Title: Glucosidase 2 subunit beta (AaeL_AAEL012394), Aedes aegypti

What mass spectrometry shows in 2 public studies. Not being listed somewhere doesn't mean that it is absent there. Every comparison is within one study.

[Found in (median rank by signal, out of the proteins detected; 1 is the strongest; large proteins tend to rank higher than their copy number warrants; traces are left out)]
midgut | #590 of 2900 (1 study)
Aag-2 cells (Aedes aegypti with Chikungunya virus) | #500 of 1300 (1 study)
Aag-2 cells | #560 of 1400 (1 study)